**CL 72:7**

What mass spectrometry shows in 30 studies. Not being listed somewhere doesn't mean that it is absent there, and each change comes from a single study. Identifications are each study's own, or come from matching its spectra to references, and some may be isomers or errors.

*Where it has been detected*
- liver (Mus musculus)	3 studies
- iPSC-derived microglia (Homo sapiens)	2 studies
- kidney (Mus musculus)	2 studies
- sciatic nerve (Mus musculus)	2 studies
- skeletal muscle (Mus musculus)	2 studies
- eggs (Aedes albopictus)	1 study
- subcutaneous adipose tissue (Homo sapiens)	1 study
- GSC 8-11 cells (Homo sapiens)	1 study
- skeletal muscle (Homo sapiens)	1 study
- muscle (Homo sapiens)	1 study
- tongue (Homo sapiens)	1 study
- BT-549 cells (Homo sapiens)	1 study
- A375 cells (Homo sapiens)	1 study
- aortic valve (Homo sapiens)	1 study
- HAP1 cells (Homo sapiens)	1 study
- HEK293 cells (Homo sapiens)	1 study
- HT-1080 cells (Homo sapiens)	1 study
- retina (Mus musculus)	1 study
- blood plasma (Mus musculus)	1 study
- epididymal adipose tissue (Mus musculus)	1 study
- cerebral cortex (Mus musculus)	1 study
- RAW264.7 cells (Mus musculus)	1 study
- heart (Mus musculus)	1 study
- inguinal adipose tissue (Mus musculus)	1 study
- perigonadal adipose tissue (Mus musculus)	1 study
- brain (Mus musculus)	1 study
- cortex (Mus musculus)	1 study
- cultured cells (Mycoplasma mycoides)	1 study
- distal colon (Rattus norvegicus)	1 study
- colon (Rattus norvegicus)	1 study
- intestinal neoplasm (Rattus norvegicus)	1 study
- gastrocnemius muscle (Rattus norvegicus)	1 study
- kidney (Rattus norvegicus)	1 study
- liver (Rattus norvegicus)	1 study
- brown adipose tissue (Rattus norvegicus)	1 study

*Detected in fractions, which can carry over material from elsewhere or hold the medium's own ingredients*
- RAW264.7 cells, mitochondria (Mus musculus)	1 study
- RAW264.7 cells, nucleus (Mus musculus)	1 study
- gastrocnemius muscle, mitochondria (Rattus norvegicus)	1 study

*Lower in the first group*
- tricuspid aortic valve tissue from male patients with fibro-calcific aortic valve disease | calcific vs mildly diseased section | 1.9-fold (n=8)
- cerebral cortex of male C57BL/6J mice | aged (112 weeks) vs young (8 weeks) | 2.5-fold (n=5)
- thioglycollate-elicited peritoneal macrophages of male mice | high cholesterol/high fat diet vs normal diet, both wild type | 2.2-fold (n=9)
- thioglycollate-elicited peritoneal macrophages of male mice | high cholesterol/high fat diet vs normal diet, both Ldlr knockout | 1.6-fold (n=9)
- femoral muscle of male C57BL/6J mice | aged (112 weeks) vs young (8 weeks) | 1.7-fold (n=5)